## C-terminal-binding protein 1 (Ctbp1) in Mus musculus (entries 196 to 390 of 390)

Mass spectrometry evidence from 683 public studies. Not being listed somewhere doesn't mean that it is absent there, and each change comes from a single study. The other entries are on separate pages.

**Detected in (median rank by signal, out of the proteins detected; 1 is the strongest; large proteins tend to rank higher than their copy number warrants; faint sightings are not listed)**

- reprogrammed hepatocytes  rank 1500 of 3800 (1 study)
- Paneth cells (Mus musculus with Salmonella enterica)  rank 1600 of 4600 (1 study)
- AML12 cells  rank 1500 of 3900 (2 studies, 1400 to 1600)
- submandibular gland  rank 1500 of 3900 (1 study)
- pelvis  rank 1900 of 6100 (1 study)
- blood myeloid cells  rank 1900 of 6000 (1 study)
- CT26 cells  rank 1100 of 2100 (1 study)
- kidney  rank 1800 of 5800 (20 studies, middle half 1400 to 2100)
- blood progenitor cells  rank 2200 of 8300 (1 study)
- B cells  rank 2000 of 6800 (2 studies, 910 to 3100)
- NCU10K cells  rank 1500 of 3600 (1 study)
- lymph node fibroblastic reticular cells  rank 1300 of 2800 (1 study)
- triceps brachii muscle  rank 1100 of 2000 (1 study)
- splenic CD4+ T cells  rank 1000 of 1700 (1 study)
- tendon  rank 1200 of 2300 (1 study)
- 3T3-L1 adipocytes  rank 1300 of 3000 (1 study)
- skeletal muscle  rank 1500 of 3600 (13 studies, middle half 1300 to 1600)
- mast cells  rank 2000 of 6600 (1 study)
- testis  rank 2000 of 6200 (6 studies, 770 to 2900)
- activated T cells  rank 1200 of 2300 (1 study)
- KPK cells  rank 1500 of 3700 (1 study)
- gonadal white adipocytes  rank 2200 of 7600 (1 study)
- colon (Mus musculus with Citrobacter rodentium)  rank 1700 of 4700 (1 study)
- prostate  rank 1400 of 3100 (2 studies)
- small intestine  rank 1900 of 6000 (2 studies, 1800 to 2000)
- heart infarct border zone  rank 1400 of 2900 (1 study)
- embryo head  rank 2200 of 7400 (1 study)
- IMG microglial cells  rank 2200 of 7700 (2 studies, 2000 to 2500)
- soleus muscle  rank 1500 of 3500 (4 studies, 900 to 1800)
- mini-oocytes  rank 2000 of 6000 (1 study)
- thoracic aorta  rank 2300 of 7900 (1 study)
- alveolar macrophages  rank 1600 of 4000 (1 study)
- granulosa cells  rank 1400 of 3200 (1 study)
- small cell lung cancer cells  rank 1900 of 5700 (1 study)
- aorta  rank 1600 of 4000 (4 studies, 1200 to 2300)
- Th2 cells  rank 2200 of 7200 (2 studies, 2000 to 2300)
- gastrocnemius muscle  rank 1500 of 3400 (5 studies, 490 to 2000)
- type II pneumocytes  rank 1000 of 1600 (1 study)
- spermatogonia  rank 2000 of 5900 (2 studies, 1900 to 2100)
- bone marrow-derived dendritic cells  rank 1500 of 3200 (1 study)
- Hoxb8 progenitor cells  rank 1800 of 4800 (1 study)
- Hoxb8-derived neutrophils  rank 1700 of 3900 (1 study)
- pancreas  rank 2200 of 7000 (3 studies, 1800 to 2900)
- pancreatic cancer cells  rank 2300 of 7100 (1 study)
- J774A.1 cells  rank 2100 of 5900 (1 study)
- preosteoclasts  rank 2100 of 5600 (1 study)
- mammary tumor cells  rank 1400 of 2700 (1 study)
- nucleus pulposus  rank 1800 of 4300 (1 study)
- Hoxb8-FL cells  rank 1400 of 2600 (1 study)
- blood basophils  rank 1700 of 3700 (1 study)
- lung tumor-derived cells  rank 1300 of 2000 (1 study)
- reticulocytes  rank 1500 of 2700 (1 study)
- lung fibroblasts  rank 2400 of 7100 (1 study)
- colon epithelial cells  rank 2200 of 5800 (4 studies, 1200 to 4100)
- C2C12 myoblasts  rank 1200 of 1700 (1 study)
- intestinal organoids  rank 2000 of 4600 (3 studies, 1700 to 2100)
- kidney tubules  rank 2300 of 6100 (2 studies, 2100 to 2500)
- immortalized bone marrow-derived macrophages  rank 2100 of 5100 (3 studies, 1100 to 2300)
- hepatoma cells  rank 2800 of 8600 (1 study)
- lineage-negative bone marrow cells  rank 1900 of 4000 (1 study)
- quadriceps muscle  rank 2000 of 4200 (2 studies, 1900 to 2100)
- immortalized macrophages  rank 1800 of 3400 (2 studies, 1300 to 2400)
- cancer-associated fibroblasts  rank 2400 of 5500 (1 study)
- activated CD4+ T cells  rank 2200 of 4600 (2 studies, 1400 to 2900)
- pancreatic cancer organoids  rank 2300 of 5100 (1 study)
- cardiomyocytes  rank 2400 of 5800 (2 studies, 2300 to 2500)
- muscle-tendon junction  rank 1900 of 3400 (1 study)
- BMA3.1A7 cells  rank 2500 of 5500 (1 study)
- skin  rank 1700 of 2700 (3 studies, 1000 to 1800)
- intestinal crypts  rank 2100 of 4100 (1 study)
- T-cell blasts  rank 2200 of 4100 (1 study)
- epididymal white adipose tissue  rank 2300 of 4600 (4 studies, 1200 to 2900)
- Y1 cells  rank 2000 of 3400 (1 study)
- gastruloids  rank 2400 of 5000 (1 study)
- B16-F10 cells  rank 3000 of 7400 (1 study)
- embryonic stem cells  rank 2600 of 5500 (16 studies, middle half 1900 to 2900)
- Hepa 1-6 cells  rank 2700 of 6100 (2 studies)
- liver  rank 2600 of 5700 (49 studies, middle half 2300 to 3000)
- embryo  rank 2600 of 5400 (2 studies, 2100 to 3100)
- intestinal epithelial cells  rank 3100 of 7300 (1 study)
- lens  rank 2000 of 3200 (1 study)
- round spermatids  rank 3100 of 7000 (1 study)
- colon epithelium (Mus musculus with Citrobacter rodentium)  rank 3000 of 6300 (1 study)
- hepatocytes  rank 3100 of 6600 (3 studies, 2000 to 3800)
- pluripotent stem cells  rank 3300 of 7000 (1 study)
- gastric epithelial cells  rank 2600 of 4400 (1 study)
- LLC cells  rank 3000 of 5500 (1 study)
- full-grown oocytes  rank 2800 of 4200 (1 study)
- B16 cells  rank 3400 of 5600 (1 study)
- E0771 cells  rank 3500 of 6000 (1 study)
- MII oocytes  rank 3300 of 5200 (2 studies, 3000 to 3600)
- ML-1 cells  rank 3900 of 7000 (1 study)

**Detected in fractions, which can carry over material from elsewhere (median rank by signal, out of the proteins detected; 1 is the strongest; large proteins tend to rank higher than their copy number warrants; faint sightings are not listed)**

- cerebral cortex, synaptic fraction  rank 200 of 1700 (1 study)
- hippocampus, cytosol  rank 480 of 7800 (1 study)
- brain, synaptoneurosomes  rank 430 of 4300 (1 study)
- striatum synaptosomes, synaptosomes  rank 330 of 2500 (1 study)
- cortical neuron neurites, neurites  rank 460 of 4500 (1 study)
- hippocampus, P2 membrane fraction  rank 410 of 2900 (1 study)
- hippocampus, FACS-sorted mossy fiber synaptosomes  rank 380 of 2400 (1 study)
- hippocampus, synaptic membranes  rank 430 of 2900 (1 study)
- inferior colliculus, synaptosome-enriched P2 fraction  rank 550 of 4700 (1 study)
- cerebral cortex, cytosol  rank 740 of 8200 (1 study)
- synaptosomes  rank 410 of 2300 (2 studies, 370 to 450)
- brain, mitochondria  rank 470 of 3100 (1 study)
- cerebellum, synaptic membranes  rank 470 of 3000 (1 study)
- brain, synaptosomes  rank 380 of 1800 (1 study)
- brain, nucleus  rank 490 of 3100 (1 study)
- cerebral cortex, synaptoneurosomes  rank 700 of 5500 (2 studies, 470 to 920)
- striatum, synaptosomes  rank 840 of 7800 (1 study)
- C2C12 cells, nucleus  rank 720 of 5800 (1 study)
- prefrontal cortex, synaptic membranes  rank 530 of 3100 (1 study)
- cortical neuron soma, soma  rank 750 of 5800 (1 study)
- hippocampus, synaptosomes  rank 630 of 3900 (6 studies, 330 to 1200)
- cerebral cortex, synaptosomes  rank 870 of 6400 (2 studies, 410 to 1300)
- bone marrow, cytoplasm  rank 930 of 7300 (1 study)
- liver, nucleus  rank 570 of 2800 (1 study)
- striatum, synaptic membranes  rank 580 of 2700 (2 studies, 480 to 670)
- small intestinal epithelial cells, cytosol  rank 810 of 4900 (1 study)
- brain, synaptic vesicles  rank 690 of 3100 (1 study)
- lung, nuclear extract  rank 1100 of 7400 (1 study)
- frontal cortex, synaptosomes  rank 790 of 3100 (1 study)
- bone marrow, membranes  rank 1400 of 8500 (1 study)
- astrocytes, culture medium  rank 880 of 3400 (1 study)
- brain microvessels, microvascular fragments  rank 1500 of 9100 (1 study)
- GT1-7 cells, mitochondria  rank 930 of 3400 (1 study)
- early differentiated embryonic stem cells, chromatin  rank 1000 of 4200 (1 study)
- embryonic stem cells, chromatin  rank 1500 of 7900 (1 study)
- C2C12 cells, cytoplasm  rank 1600 of 6900 (1 study)
- kidney, nuclear extract  rank 1600 of 7200 (1 study)
- liver, nuclear extract  rank 1600 of 6500 (1 study)
- bone marrow neutrophils, neutrophil extracellular traps  rank 1400 of 4600 (1 study)
- small intestinal epithelial cells, membranes  rank 1800 of 6400 (1 study)

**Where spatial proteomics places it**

- nucleus  liver

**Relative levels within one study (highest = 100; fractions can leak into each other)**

- brain 100, liver 25, kidney 22
- thymus 100, spleen 94, lung 37, kidney 13
- brain nucleus 100, liver nucleus 44, brain pericentric heterochromatin 4, liver pericentric heterochromatin 1
- microglia 100, cultured microglia 28, BV-2 cells 14
- brain 100, kidney 40, liver 31
- brain 100, skeletal muscle 24, bone marrow 21, spleen 20, down to liver 7
- fractions of neural stem cells: nucleus 100, cytosol 51, whole 50
- fractions of 4T1 cells: large extracellular vesicles 100, small extracellular vesicles 79, 2800 g pellet 73, blebbisomes 37, down to motile vesicles 6

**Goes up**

- brain of C57BL/6J mice | 4 weeks vs 1 week of age | 1.6-fold (n=9)
- mouse embryonic stem cell-derived gastruloids | 120 h vs 0 h | 1.7-fold (n=3)
- mouse embryonic stem cell-derived gastruloids | 72 h vs 0 h | 1.6-fold (n=3)
- mouse embryonic stem cell-derived gastruloids | 96 h vs 0 h | 1.8-fold (n=3)
- kidney of adult mice | unilateral ureteral obstruction vs sham operation | 3.6-fold (n=5)
- oocyte-like cells (mini-oocytes) induced in culture from mouse embryonic stem cells vs fully grown oocytes collected from ovaries of mice | 4F mini-oocytes (day 21) vs in vivo fully grown oocytes | 3-fold (n=3)
- oocyte-like cells (mini-oocytes) induced in culture from mouse embryonic stem cells vs fully grown oocytes collected from ovaries of mice | 8F mini-oocytes (day 21) vs in vivo fully grown oocytes | 2.5-fold (n=3)
- Wnk1 fl/- MLL-AF9 mouse leukaemia cells grown in culture | 4-hydroxytamoxifen-induced Wnk1 deletion vs ethanol | 1.4-fold (n=4)
- superior mesenteric artery of 14-week-old mice | smooth muscle-specific LRP1 knockout vs wild type | 2.4-fold (n=4)
- testis of 11-month-old male mice | human aromatase overexpression (AROM+) vs wild type | 1.6-fold (n=3)

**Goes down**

- B cells purified from lymph nodes of adult C57BL/6 mice | anti-CD40 + IL-4 (40 h) vs naive | 1.7-fold (n=3)
- B cells purified from lymph nodes of adult C57BL/6 mice | anti-IgM + anti-CD40 (40 h) vs naive | 1.6-fold (n=3)
- B cells purified from lymph nodes of adult C57BL/6 mice | anti-IgM + anti-CD40 + IL-4 (40 h) vs naive | 1.7-fold (n=3)
- B cells purified from lymph nodes of adult C57BL/6 mice | anti-IgM + IL-4 (40 h) vs naive | 1.8-fold (n=3)
- primary CD4+ T cells from mice transduced with an empty vector | CD3/CD28 activation for 48 h vs non-stimulated, empty vector | 1.8-fold (n=4)
- CD8+ T cells from wild-type mice | CD3/CD28 stimulation for 48 h vs not stimulated, Foxk1 knockout | 2.6-fold (n=4)
- extracellular vesicles from J774 mouse macrophage cultures | Coxiella burnetii infection vs uninfected | 1.7-fold
- kidney of C57BL/6J mice | 4 weeks vs 1 week of age | 1.6-fold (n=10)
- mouse embryonic fibroblast (MEF) cells | osmotic stress (sucrose 450 mosm/L, 24 h) vs control medium, both mock transfected | 1.7-fold (n=5)
- oocytes isolated from mouse ovaries | postnatal day 5 vs day 2 | 1.8-fold (n=6)
- oocytes isolated from mouse ovaries | postnatal day 15 vs day 10 | 2.7-fold (n=6)
- YFP-high sorted Purkinje neurons of mice | Mfn2 knockout vs control, at 8 weeks | 1.8-fold (n=3)

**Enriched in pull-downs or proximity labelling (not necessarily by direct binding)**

- anti-FLAG pull-downs from mouse embryonic fibroblasts | HDAC1-FLAG pull-down vs control pull-down | quantified only in HDAC1-FLAG (n=4)
- streptavidin pull-downs of EdU-labelled DNA-bound proteins from murine polyomavirus-infected C57 mouse embryonic fibroblasts | EdU pulse-chase (2 h) vs DMSO control with 2 h chase | 4.7-fold (n=5)
- streptavidin pull-downs from mouse embryonic stem cells stably expressing BirA* fusion proteins | BirA*-LSD1 pull-down vs BirA*-NLS, before retinoic acid | quantified only in LSD1 0 h (n=4)
- streptavidin pull-downs from mouse embryonic stem cells stably expressing BirA* fusion proteins | BirA*-LSD1 pull-down vs BirA*-NLS, retinoic acid for 24 h | quantified only in LSD1 24 h (n=4)
- anti-PROX1 and control IgG chromatin pull-downs from crosslinked nuclear extracts of liver of adult C57BL/6N mice | PROX1 pull-down vs control IgG | 5.3-fold (n=4)
- anti-BMAL1, anti-CLOCK and control IgG chromatin pull-downs from crosslinked nuclear extracts of lung of adult C57BL/6N mice | BMAL1 pull-down vs control IgG | 2.2-fold (n=4)
- ovaries of adult mice, chromatin pull-downs | Foxl2 ChIP-SICAP vs no-antibody control | quantified only in Foxl2 ChIP (n=2)
- streptavidin pull-downs from plantar paw skin of adult mice fed biotin water | Advillin-Cre TurboID vs Cre-negative control, both given biotin water | quantified only in TurboID peripheral terminals (n=9)
- streptavidin pull-downs from striatum of adult mice with APEX2 expressed in dopaminergic neurons | APEX2 labeling vs APEX2-negative control | 8.3-fold (n=4)

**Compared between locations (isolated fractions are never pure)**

- extracellular vesicles from mouse 4T1 breast cancer cells | MoVes vs small EVs | 12-fold lower (n=3)
- extracellular vesicles from mouse 4T1 breast cancer cells | MoVes vs large EVs | 20-fold lower (n=3)
- Mus musculus brain | pericentric heterochromatin vs whole nuclei, brain | 18-fold lower (n=3)
- Mus musculus | isolated brain endothelial cells vs full brain tissue | 4-fold lower (n=4)
- Mus musculus | GFP-positive interneurons vs GFP-negative cells, both from sham mice | 1.9-fold higher (n=6)
- FACS-sorted cells from mouse embryonic stem cell-derived gastruloids | BFP-positive vs reporter-negative cells | 2.1-fold lower (n=3)
- Mus musculus | heart vs skeletal muscle | 1.4-fold higher (n=4)
- Mus musculus | kidney vs brain | 4.6-fold lower (n=2)
- Mus musculus | kidney vs brain | 2.5-fold lower (n=2)
- Mus musculus | liver vs kidney | 1.7-fold higher (n=4)
- Mus musculus | liver vs brain | 4-fold lower (n=2)
- Mus musculus liver | pericentric heterochromatin vs whole nuclei, liver | 51-fold lower (n=3)
- Mus musculus | liver vs brain | 3.2-fold lower (n=2)
- Mus musculus | lung vs kidney | 2.3-fold higher (n=3)
- Mus musculus nuclear extract | lung vs liver, ZT7 | 1.7-fold higher (n=3)
- Mus musculus nuclear extract | lung vs liver, ZT10 | 2.4-fold higher (n=3)
- mouse neural stem cells | nucleus vs whole cell input | 2-fold higher (n=4)
- mouse neural stem cells | nucleus vs cytosol | 2-fold higher (n=4)
- Mus musculus | podocytes vs endothelial cells | 1.8-fold lower (n=5)
- Mus musculus | outer nuclear layer vs photoreceptor segments, in control mice | 2.9-fold higher (n=6)
- Mus musculus T-cell blasts | exosomes vs parental cell lysate | 5.1-fold higher (n=3)
- Mus musculus T-cell blasts | TIS vs parental cell lysate | 11-fold higher (n=3)
- soleus muscle of mice, dissected into parts | tendon vs central muscle | 3.2-fold lower (n=4)